# Psma1 Proteasome subunit alpha type-1, Rattus norvegicus

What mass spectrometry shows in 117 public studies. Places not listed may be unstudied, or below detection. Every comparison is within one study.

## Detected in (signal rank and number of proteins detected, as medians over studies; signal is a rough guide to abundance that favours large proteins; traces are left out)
spermatids [no. 130 of 4200 (1 study)]
thymus [no. 130 of 3800 (1 study)]
spermatocytes [no. 140 of 4300 (1 study)]
PC12 cells [no. 160 of 3600 (3 studies, 150 to 410)]
NR8383 macrophages [no. 100 of 1300 (1 study)]
cultured neuronal cells [no. 230 of 6300 (1 study)]
NR8383 cells [no. 190 of 3700 (2 studies, 120 to 260)]
heart primordium [no. 350 of 7200 (1 study)]
primitive heart tube [no. 350 of 7100 (1 study)]
testis [no. 240 of 3000 (4 studies, 200 to 260)]
bone marrow mesenchymal stromal cells [no. 370 of 7300 (1 study)]
INS-1 cells [no. 330 of 5000 (1 study)]
INS-1 832/13 cells [no. 270 of 3200 (1 study)]
spleen [no. 240 of 2600 (1 study)]
atrial cardiomyocytes [no. 310 of 4400 (1 study)]
ovary [no. 240 of 2400 (1 study)]
frontal cortex [no. 380 of 5800 (2 studies, 180 to 590)]
neurointermediate lobe of pituitary [no. 440 of 7400 (2 studies, 430 to 450)]
prostate [no. 320 of 3900 (1 study)]
INS-1E cells [no. 430 of 6300 (2 studies, 270 to 590)]
lateral septum [no. 340 of 3800 (1 study)]
oligodendrocyte precursor cells [no. 340 of 3400 (1 study)]
RCS cells [no. 330 of 3400 (1 study)]
cortical neurons [no. 340 of 3300 (2 studies, 100 to 570)]
submandibular gland [no. 430 of 4700 (1 study)]
lung [no. 450 of 5100 (3 studies, 370 to 660)]
left atrium [no. 520 of 5600 (1 study)]
cardiac fibroblasts [no. 370 of 2800 (1 study)]
cardiomyocytes [no. 420 of 3500 (4 studies, 350 to 530)]
right atrium [no. 580 of 5700 (1 study)]
visual cortex [no. 340 of 1900 (1 study)]
skeletal muscle [no. 410 of 2600 (2 studies, 360 to 450)]
left ventricle [no. 600 of 5400 (1 study)]
astrocytes [no. 380 of 2200 (2 studies, 250 to 520)]
cardiomyocyte-neuron co-culture [no. 410 of 2500 (1 study)]
brain [no. 480 of 3200 (9 studies, middle half 430 to 540)]
kidney [no. 540 of 4000 (6 studies, 510 to 750)]
Sertoli cells [no. 570 of 4400 (1 study)]
liver [no. 500 of 3300 (13 studies, middle half 440 to 640)]
medial prefrontal cortex [no. 610 of 4500 (1 study)]
right ventricle [no. 560 of 3200 (2 studies, 540 to 580)]
hippocampus [no. 660 of 4200 (10 studies, middle half 600 to 880)]
heart left ventricle [no. 590 of 3300 (4 studies, 410 to 1100)]
nucleus accumbens [no. 810 of 5900 (2 studies, 790 to 830)]
spinal cord [no. 790 of 5500 (4 studies, 330 to 1400)]
cerebellum molecular layer [no. 790 of 5100 (1 study)]
glomerulus [no. 870 of 6200 (1 study)]
muscle [no. 420 of 1400 (1 study)]
C6 cells [no. 360 of 1100 (2 studies, 200 to 530)]
trigeminal ganglion [no. 830 of 4800 (1 study)]
neocortex [no. 700 of 3300 (1 study)]
kidney tubules [no. 940 of 5900 (1 study)]
cerebral cortex [no. 780 of 3900 (1 study)]
primary hepatocytes [no. 590 of 2200 (1 study)]
blood [no. 470 of 1400 (1 study)]
medial amygdala [no. 860 of 4500 (1 study)]
colon [no. 550 of 1800 (1 study)]
tibialis anterior muscle [no. 350 of 640 (1 study)]
skin [no. 380 of 780 (1 study)]
heart ventricle [no. 640 of 2100 (1 study)]
cochlea [no. 650 of 2000 (1 study)]
heart [no. 690 of 2100 (13 studies, middle half 460 to 920)]
cerebellar white matter [no. 1100 of 4900 (1 study)]
plantaris muscle [no. 520 of 1100 (1 study)]
spinal dorsal horn [no. 730 of 1700 (1 study)]
liver microtissues [no. 560 of 880 (1 study)]
bronchoalveolar lavage fluid [no. 710 of 1100 (1 study)]
ependymal cells [no. 770 of 1100 (1 study)]

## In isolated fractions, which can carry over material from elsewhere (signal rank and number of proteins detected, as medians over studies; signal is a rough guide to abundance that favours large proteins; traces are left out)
INS-1E cells, cytoplasm [no. 120 of 6800 (1 study)]
brain, synaptic vesicles [no. 110 of 3200 (1 study)]
liver, microsomes [no. 230 of 5400 (1 study)]
neonatal ventricular myocytes, culture medium [no. 83 of 620 (1 study)]
NR8383 cells, culture medium [no. 86 of 450 (1 study)]
primary hepatocytes, culture medium [no. 120 of 720 (1 study)]
C6 cells, culture medium [no. 130 of 630 (1 study)]
L6 myoblasts, membranes [no. 490 of 6200 (1 study)]
PC12 cells, culture medium [no. 250 of 1600 (2 studies, 240 to 260)]
prefrontal cortex, non-synaptic mitochondria [no. 220 of 960 (1 study)]
prefrontal cortex, synaptosol [no. 210 of 850 (1 study)]
cultured neurons, membranes [no. 400 of 2300 (1 study)]
prefrontal cortex, cytosol [no. 290 of 1200 (2 studies)]
juxtamedullary renal cortex, depleted of abundant proteins [no. 330 of 1500 (1 study)]
outer renal cortex, depleted of abundant proteins [no. 370 of 1500 (1 study)]
frontal cortex, synaptosomes [no. 830 of 6700 (1 study)]
hippocampus, synaptoneurosomes [no. 660 of 3800 (1 study)]
cultured neuronal cells, culture medium [no. 620 of 2900 (1 study)]
INS-1E cells, membranes [no. 1200 of 9300 (1 study)]
INS-1E cells, nucleus [no. 2300 of 9300 (1 study)]

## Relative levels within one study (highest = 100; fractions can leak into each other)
fractions of INS-1E cells: cytoplasm 100, whole 34, membranes 8, nucleus 3

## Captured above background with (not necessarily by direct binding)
vinculin pull-down vs IgG control [immunoprecipitates from cultured rat cardiomyocytes]: quantified only in Vinculin IP (n=3)
PDE3A1-mCherry pull-down vs mCherry alone [RFP-Trap pull-downs from neonatal rat ventricular myocytes]: 7-fold (n=3)

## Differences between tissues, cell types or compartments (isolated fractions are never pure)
cytoplasm vs total lysate [Rattus norvegicus INS-1E cells]: 2-fold higher (n=3)
membrane fraction vs total lysate [Rattus norvegicus INS-1E cells]: 5.4-fold lower (n=3)
nucleus vs total lysate [Rattus norvegicus INS-1E cells]: 11-fold lower (n=3)
skeletal muscle vs liver, both fresh frozen [Rattus norvegicus]: 1.8-fold lower (n=4)
testis vs kidney [Rattus norvegicus]: 1.7-fold higher (n=4)

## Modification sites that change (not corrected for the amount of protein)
S247 phosphorylation (P18420): thapsigargin vs untreated [differentiated rat L6 myotubes]: 5.1-fold higher (n=4)